**Proteome of extracellular vesicles from rice (Oryza sativa) shoots infected with Rhizoctonia solani [1-369 of 3327]**

Extracellular vesicles were isolated from the shoots of rice plants inoculated with Rhizoctonia solani, the sheath blight fungus. The study proposes that rice uses these vesicles to deliver defence proteins into fungal cells. Only rice sequences were searched, so fungal proteins are not identified.

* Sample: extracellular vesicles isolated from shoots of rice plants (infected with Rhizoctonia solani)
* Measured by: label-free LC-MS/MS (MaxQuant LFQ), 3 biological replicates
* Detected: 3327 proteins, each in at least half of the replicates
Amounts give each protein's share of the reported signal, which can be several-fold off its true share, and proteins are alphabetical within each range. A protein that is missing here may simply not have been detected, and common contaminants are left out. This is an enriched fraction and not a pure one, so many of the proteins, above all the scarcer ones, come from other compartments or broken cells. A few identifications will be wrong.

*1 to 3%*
gene name	name
LOC_Os03g02780	Histone H4
Os01g0233000	Salt stress root protein RS1
Os02g0285300	Os02g0285300 protein
Os04g0533300	Os04g0533300 protein
Os04g0656100	Plasma membrane ATPase
Os05g0429400	Os05g0429400 protein
psbB	Photosystem II CP47 reaction center protein
rbcL	Ribulose bisphosphate carboxylase large chain
RCABP89	Chlorophyll a-b binding protein, chloroplastic
SALT	Salt stress-induced protein

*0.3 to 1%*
gene	protein
24K23.14	DUF26-like protein
a3	Plasma membrane ATPase
CAB1R	Chlorophyll a-b binding protein 1, chloroplastic
CAB2R	Chlorophyll a-b binding protein 2, chloroplastic
CAM2	Calmodulin-2
CEBIP	Chitin elicitor-binding protein
Cht4	Chitinase 4
FBA1	Fructose-bisphosphate aldolase 1, cytoplasmic
GAPC1	Glyceraldehyde-3-phosphate dehydrogenase 1, cytosolic
GF14C	14-3-3-like protein GF14-C
GF14F	14-3-3-like protein GF14-F
H2B.11/H2B.2/H2B.9/…	Histone H2B.11
HIR1	Hypersensitive-induced response protein 1
LOC_Os03g16950	33 kDa secretory protein, putative, expressed
LOC_Os03g16960	33 kDa secretory protein, putative, expressed
LOC_Os03g56670	Photosystem I reaction center subunit III
LOC_Os03g58050	40S ribosomal protein S18, putative, expressed
LOC_Os11g47760	Heat shock cognate 70 kDa protein, putative, expressed
Os01g0501800	33 kDa subunit of oxygen evolving system of photosystem II
Os01g0502700/Os05g0461400	Probable histone H2A.5
Os01g0668100	Os01g0668100 protein
Os01g0866200	Histone H3.2
Os02g0197600	Chlorophyll a-b binding protein, chloroplastic
Os02g0588500	glycerophosphodiester phosphodiesterase
Os02g0718900	ADP,ATP carrier protein, mitochondrial
Os02g0753300	Os02g0753300 protein
Os04g0402100	Calnexin
Os04g0457000	Chlorophyll a-b binding protein, chloroplastic
Os05g0155100	Os05g0155100 protein
Os07g0180900	Os07g0180900 protein
Os07g0500300	Os07g0500300 protein
Os07g0544800	Oxygen-evolving enhancer protein 3, chloroplastic
Os07g0562700	Chlorophyll a-b binding protein, chloroplastic
Os07g0694000	Phosphoinositide phospholipase C
Os08g0532800	Os08g0532800 protein
Os08g0560900	Photosystem I reaction center subunit II, chloroplastic
Os11g0104900/Os12g0104800	Clathrin heavy chain 1
P0402A09.2	Small ribosomal subunit protein uS7c
P0648C09.9	Os01g0874700 protein
P0660F12.19	Beta 1,3-glucanase
PIP1-2	Probable aquaporin PIP1-2
PIP2-1	Probable aquaporin PIP2-1
PIP2-6	Probable aquaporin PIP2-6
prx99	Peroxidase
psaC	Photosystem I iron-sulfur center
psbC	Photosystem II CP43 reaction center protein
psbE	Cytochrome b559 subunit alpha
PSBS1	Photosystem II 22 kDa protein 1, chloroplastic
R40C1	Ricin B-like lectin R40C1
RBCS/RBCS1	Ribulose bisphosphate carboxylase small subunit, chloroplastic 1
RCABP69	Chlorophyll a-b binding protein, chloroplastic
RPS16A	Small ribosomal subunit protein uS9
SUS1	Sucrose synthase 1
SYP132	Syntaxin-132
TIP2-2	Probable aquaporin TIP2-2
TubA	Tubulin alpha chain
TUBB5	Tubulin beta-5 chain
V-ATPase B	Vacuolar proton pump subunit B

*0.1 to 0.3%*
symbol	protein
60SP0	Large ribosomal subunit protein uL10
a2	Plasma membrane ATPase
Act	Actin
APX1	L-ascorbate peroxidase 1, cytosolic
atpA	ATP synthase subunit alpha, chloroplastic
atpB	ATP synthase subunit beta, chloroplastic
atpF	ATP synthase subunit b, chloroplastic
BGLU8	Beta-glucosidase 8
BIP1	Heat shock 70 kDa protein BIP1
bip108	60S ribosomal protein L22-2, putative, expressed
BSK3	Probable serine/threonine-protein kinase BSK3
CHLP	Geranylgeranyl diphosphate reductase, chloroplastic
coxVb	Cytochrome c oxidase subunit Vb
CPK19	Calcium-dependent protein kinase 19
ENO1	Enolase
FRK2	Fructokinase-2
FTSH2	ATP-dependent zinc metalloprotease FTSH 2, chloroplastic
GAPC2	Glyceraldehyde-3-phosphate dehydrogenase 2, cytosolic
GF14B	14-3-3-like protein GF14-B
HIRL1	Hypersensitive-induced response protein-like protein 1
HSP81-3	Heat shock protein 81-3
LOC_Os03g02040	Os03g0111200 protein
LOC_Os03g04590	60S ribosomal protein L23, putative, expressed
LOC_Os03g05980	30S ribosomal protein S4, chloroplastic
LOC_Os03g11410	mitochondrial processing peptidase
LOC_Os03g12250	Leucine Rich Repeat family protein, expressed
LOC_Os03g17070	ATP synthase B chain, chloroplast, putative, expressed
LOC_Os03g37970	60S ribosomal protein L13
LOC_Os03g38000	30S ribosomal protein S3, chloroplastic
LOC_Os03g50540	NADH-ubiquinone oxidoreductase 75 kDa subunit, mitochondrial, putative, expressed
LOC_Os03g54890	60S ribosomal protein L13a-2, putative, expressed
LOC_Os03g58840	Os03g0803000 protein
LOC_Os03g59310	40S ribosomal protein S2, putative, expressed
LOC_Os11g13890	Chlorophyll a-b binding protein, chloroplastic
LOC_Os12g08770	Photosystem I reaction center subunit N, chloroplastic
LOC_Os12g10740	non-specific serine/threonine protein kinase
ltp2	Non-specific lipid-transfer protein
LTPL1	Non-specific lipid transfer protein-like 1
Os01g0180300	Os01g0180300 protein
Os01g0191500	Os01g0191500 protein
Os01g0358400	40S ribosomal protein S4
Os01g0382400	Os01g0382400 protein
Os01g0607900	Os01g0607900 protein
Os01g0659200	Os01g0659200 protein
Os01g0720500	Chlorophyll a-b binding protein, chloroplastic
Os02g0121300	Peptidyl-prolyl cis-trans isomerase
Os02g0175800	Os02g0175800 protein
Os02g0287000	Small ribosomal subunit protein eS1
Os02g0519900	Elongation factor 2
Os02g0720900	Os02g0720900 protein
Os02g0833300	Os02g0833300 protein
Os03g0407000	Os03g0407000 protein
Os03g0804200	Os03g0804200 protein
Os04g0322100	Os04g0322100 protein
Os04g0456700	Os04g0456700 protein
Os04g0515300	Os04g0515300 protein
Os04g0616300	non-specific serine/threonine protein kinase
Os04g0679100	Clathrin light chain 1
Os04g0685300	Os04g0685300 protein
Os05g0112800	Os05g0112800 protein
Os05g0135800	non-specific serine/threonine protein kinase
Os05g0382600	Os05g0382600 protein
Os05g0459900	60S ribosomal protein L36
Os05g0516600	Os05g0516600 protein
Os05g0553700	Os05g0553700 protein
Os05g0563550	Os05g0563550 protein
Os05g0593100	V-type proton ATPase subunit C
Os06g0278000	Os06g0278000 protein
Os06g0320500	Chlorophyll a-b binding protein, chloroplastic
Os06g0644200	H(+)-exporting diphosphatase
Os06g0701100	Eukaryotic initiation factor 4A-1
Os06g0711900	Os06g0711900 protein
Os06g0716700	Endoplasmin homolog
Os07g0112700	Os07g0112700 protein
Os07g0141400	23 kDa subunit of oxygen evolving system of photosystem II
Os07g0150100	Os07g0150100 protein
Os07g0168600	glucan endo-1,3-beta-D-glucosidase
Os07g0198300	Os07g0198300 protein
Os07g0435300	Os07g0435300 protein
Os07g0622100	40S ribosomal protein S6
Os07g0645000	Os07g0645000 protein
Os07g0662500	Elongation factor 1-beta
Os07g0669100	Xylose isomerase
Os08g0117300	Small ribosomal subunit protein uS15y
Os08g0321000	Os08g0321000 protein
Os08g0435900	Chlorophyll a-b binding protein, chloroplastic
Os08g0459300	Os08g0459300 protein
Os08g0478200	ATP synthase subunit d, mitochondrial
Os08g0564300	Os08g0564300 protein
Os09g0481200	Photosystem I reaction center subunit V, chloroplastic
Os09g0537700	Os09g0537700 protein
Os09g0548200	Os09g0548200 protein
Os10g0436800	NAD(P)H dehydrogenase (quinone)
Os10g0478200	Malate dehydrogenase, cytoplasmic
Os11g0455500	Adenosylhomocysteinase
Os12g0624000	5-methyltetrahydropteroyltriglutamate--homocysteine methyltransferase 2
OSJNBa0031O09.02	OSJNBa0031O09.02
PDIL1-1	Protein disulfide isomerase-like 1-1
petA	Cytochrome f
petC	Cytochrome b6-f complex iron-sulfur subunit, chloroplastic
PIOX	Alpha-dioxygenase PIOX
PIP1-1	Aquaporin PIP1-1
PIP2-2	Probable aquaporin PIP2-2
PR4	Os11g0592200 protein
prx27	Peroxidase
prx65	Peroxidase
prx90	Peroxidase
psaA	Photosystem I P700 chlorophyll a apoprotein A1
psaB	Photosystem I P700 chlorophyll a apoprotein A2
PSAH	Photosystem I reaction center subunit VI, chloroplastic
psbA	Photosystem II protein D1
psbD	Photosystem II D2 protein
psbH	Photosystem II reaction center protein H
R40G2	Ricin B-like lectin R40G2
REFA1	Elongation factor 1-alpha
RPL11	Large ribosomal subunit protein uL5
RPL18A	Large ribosomal subunit protein eL20
RPL3	Large ribosomal subunit protein uL3
RPL7A-1/RPL7A-2	Large ribosomal subunit protein eL8z
RPS19A	Small ribosomal subunit protein eS19
RPS27AB	Ubiquitin-ribosomal protein eS31y fusion protein
SUS2	Sucrose synthase 2
TRXH	Thioredoxin H1
TUBA1	Tubulin alpha-1 chain
VDAC1	Mitochondrial outer membrane protein porin 1
VDAC2	Mitochondrial outer membrane protein porin 2
VDAC5	Mitochondrial outer membrane protein porin 5
ZIP1	Magnesium-protoporphyrin IX monomethyl ester [oxidative] cyclase

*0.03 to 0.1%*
gene	protein name
ABCG53	ABC transporter G family member 53
ACBP1	Acyl-CoA-binding domain-containing protein 1
ACBP2	Acyl-CoA-binding domain-containing protein 2
ALDP	Fructose-bisphosphate aldolase, chloroplastic
AP25	Aspartyl protease 25
APX4	Probable L-ascorbate peroxidase 4, peroxisomal
ARF/Os01g0813400	ADP-ribosylation factor 2
BGLU7	Beta-glucosidase 7
CAM1-1	Calmodulin-1
CBP3	Serine carboxypeptidase 3
CML7	Probable calcium-binding protein CML7
COX6b-1	Cytochrome c oxidase subunit 6b
CPK8	Calcium-dependent protein kinase 8
CRO1	Calreticulin
FBA3	Fructose-bisphosphate aldolase 3, cytoplasmic
FRK1	Fructokinase-1
FTSH1	ATP-dependent zinc metalloprotease FTSH 1, chloroplastic
G6PGH1	6-phosphogluconate dehydrogenase, decarboxylating 1
GER5	Germin-like protein 8-14
GLN1-1	Glutamine synthetase cytosolic isozyme 1-1
GLYI-11	Lactoylglutathione lyase
GTPBP	Os03g0819900 protein
HXK6	Hexokinase-6
IRL5	Plant intracellular Ras-group-related LRR protein 5
KMK0024M20.13	Os06g0157000 protein
LOC_Os03g04050	non-specific serine/threonine protein kinase
LOC_Os03g05730	Cell division cycle protein 48, putative, expressed
LOC_Os03g08440	Small ribosomal subunit protein uS2
LOC_Os03g15740	Calcium-binding EF hand family protein, putative, expressed
LOC_Os03g19890	ETC complex I subunit conserved region family protein, expressed
LOC_Os03g22180	60S ribosomal protein L18, putative, expressed
LOC_Os03g24380	Glutathione peroxidase
LOC_Os03g29770	EF hand family protein, expressed
LOC_Os03g50480	phosphoglucomutase (alpha-D-glucose-1,6-bisphosphate-dependent)
LOC_Os03g50520	Dynamin-related protein 1C, putative, expressed
LOC_Os03g62620	Os03g0843300 protein
LOC_Os03g62700	non-specific protein-tyrosine kinase
LOC_Os10g18340	Expressed protein
LOC_Os10g27190	40S ribosomal protein S17-4, putative, expressed
LOC_Os10g29620	non-specific serine/threonine protein kinase
LOC_Os10g36000	Os10g0503800 protein
LOC_Os10g41470	60S ribosomal protein L27
LOC_Os11g01510	E1 ubiquitin-activating enzyme
LOC_Os11g02400	Non-specific lipid-transfer protein
LOC_Os11g08300	Aldehyde dehydrogenase
LOC_Os12g01200	non-specific serine/threonine protein kinase
LOC_Os12g28880	Os12g0473900 protein
LOC_Os12g36640	Fiber protein Fb19, putative, expressed
LOC_Os12g38000	60S ribosomal protein L2
LOC_Os12g43450	Os12g0630200 protein
LOC_Os12g43600	Glycine-rich RNA-binding protein GRP1A, putative, expressed
nad7	NADH dehydrogenase [ubiquinone] iron-sulfur protein 2
NAD9	NADH dehydrogenase [ubiquinone] iron-sulfur protein 3
NDKR	Nucleoside diphosphate kinase 1
OJ1470_H06.117	Photosystem II 10 kDa polypeptide, chloroplastic
orf25	ATP synthase protein MI25
Os01g0180800	70 kDa heat shock protein
Os01g0326000	Peroxidase
Os01g0639900	Carbonic anhydrase
Os01g0723400	Malic enzyme
Os01g0739000	Mitochondrial processing peptidase
Os01g0817700	phosphoglycerate mutase (2,3-diphosphoglycerate-independent)
Os01g0938900	NAC transcription factor
Os01g0960400	non-specific serine/threonine protein kinase
Os01g0962700	Peroxidase
Os02g0139300	glucan endo-1,3-beta-D-glucosidase
Os02g0162500	30S ribosomal protein S11, chloroplastic
Os02g0169300	Phosphoglycerate kinase
Os02g0175600	Os02g0175600 protein
Os02g0244700	phosphoenolpyruvate carboxylase
Os02g0308800	Os02g0308800 protein
Os02g0523500	Ribonuclease
Os02g0586400	Os02g0586400 protein
Os02g0591700	60S ribosomal protein L6
Os02g0595700	Elongation factor Tu
Os02g0625500	Adenosine kinase
Os02g0662100	Os02g0662100 protein
Os02g0699600	Os02g0699600 protein
Os02g0738900	dynamin GTPase
Os02g0767500	Mitochondrial phosphate transporter
Os02g0787800	Diacylglycerol kinase
Os02g0799300	Os02g0799300 protein
Os02g0816800	Os02g0816800 protein
Os03g0141000	Os03g0141000 protein
Os03g0700700	Probable linoleate 9S-lipoxygenase 4
Os03g0815200	Probable methylenetetrahydrofolate reductase (NADH)
Os04g0156200	Os04g0156200 protein
Os04g0310500	Os04g0310500 protein
Os04g0349500	40S ribosomal protein S8
Os04g0376000	Os04g0376000 protein
Os04g0459500	Glyceraldehyde-3-phosphate dehydrogenase
Os04g0462900	Prohibitin
Os04g0472300	glycerophosphodiester phosphodiesterase
Os04g0487200	Os04g0487200 protein
Os04g0592400	Os04g0592400 protein
Os04g0601700	V-type proton ATPase subunit G
Os04g0670200	Oryzain beta chain
Os04g0679400	Os04g0679400 protein
Os05g0122800	Os05g0122800 protein
Os05g0155601	Importin subunit alpha-1b
Os05g0163300	Os05g0163300 protein
Os05g0208000	Os05g0208000 protein
Os05g0218400	non-specific serine/threonine protein kinase
Os05g0302700	ADP/ATP translocase
Os05g0304600	Lipoxygenase
Os05g0368300	40S ribosomal protein S4
Os05g0382900	Annexin
Os05g0401100	UPF0603 protein Os05g0401100, chloroplastic
Os05g0486700	Os05g0486700 protein
Os05g0489200	Os05g0489200 protein
Os05g0496200	Phosphoglycerate kinase
Os05g0543200	Os05g0543200 protein
Os05g0556100	Os05g0556100 protein
Os05g0563600	Os05g0563600 protein
Os05g0567100	Aspartic proteinase oryzasin-1
Os06g0104400	Os06g0104400 protein
Os06g0113900	Os06g0113900 protein
Os06g0221200	Annexin
Os06g0304600	Os06g0304600 protein
Os06g0538900	Os06g0538900 protein
Os06g0571400	Elongation factor 1-gamma 3
Os06g0610800	Os06g0610800 protein
Os06g0671800	Os06g0671800 protein
Os06g0686400	Os06g0686400 protein
Os07g0107300	Dirigent protein
Os07g0148900	Photosystem I reaction center subunit psaK, chloroplastic
Os07g0208000	Small ribosomal subunit protein uS8c
Os07g0262200	Prohibitin
Os07g0513000	F-ATPase gamma subunit
Os07g0539900	Os07g0539900 protein
Os07g0549700	Probable V-type proton ATPase subunit H
Os07g0577600	Chlorophyll a-b binding protein, chloroplastic
Os07g0614500	Elongation factor 1-delta 1
Os07g0637400	Os07g0637400 protein
Os07g0645400	NADH dehydrogenase [ubiquinone] flavoprotein 1, mitochondrial
Os08g0114300	L-gulonolactone oxidase
Os08g0191100	Putative aconitate hydratase, cytoplasmic
Os08g0203400	non-specific serine/threonine protein kinase
Os08g0234000	Os08g0234000 protein
Os08g0269500	Os08g0269500 protein
Os08g0282400	Os08g0282400 protein
Os08g0366000	phosphoenolpyruvate carboxylase
Os08g0503200	glycerophosphodiester phosphodiesterase
Os08g0530200	Os08g0530200 protein
Os08g0559200	40S ribosomal protein S25
Os09g0123300	non-specific serine/threonine protein kinase
Os09g0248100	Os09g0248100 protein
Os09g0249700	Os09g0249700 protein
Os09g0394900	Annexin
Os09g0407950	Os09g0407950 protein
Os09g0525900	RHOMBOID-like protein
Os09g0535900	Os09g0535900 protein
Os10g0505700	Nonspecific lipid-transfer protein 2, putative, expressed
Os12g0107700	Os12g0107700 protein
Os12g0189300	Os12g0189300 protein
P0618H09.1	Os07g0674200 protein
PDIL2-1	Protein disulfide isomerase-like 2-1
petB	Cytochrome b6
PLD1	Phospholipase D alpha 1
PORA	Protochlorophyllide reductase A, chloroplastic
prx11	Peroxidase
PRXIIC	Peroxiredoxin-2C
RACK1A	Small ribosomal subunit protein RACK1z
RBOHB	Respiratory burst oxidase homolog protein B
RIC1	Ras-related protein RIC1
RPL9	Large ribosomal subunit protein uL6
RPS3A	Small ribosomal subunit protein eS1
SG12	Large ribosomal subunit protein uL16y
TPI	Triosephosphate isomerase, cytosolic
TUBB4	Tubulin beta-4 chain
UAM1	UDP-arabinopyranose mutase 1
UGD3	UDP-glucose 6-dehydrogenase 3
UGP	UTP--glucose-1-phosphate uridylyltransferase

Plasma-membrane H+-ATPase, several PIP aquaporins, the tonoplast aquaporin TIP2-2 and syntaxin-132 are among the most abundant proteins, alongside chitinase 4, a peroxidase, a DUF26-like protein and two putative 33 kDa secretory proteins. Chloroplast proteins, calnexin and a mitochondrial ADP/ATP carrier also appear, which points to some carry-over of material from inside cells.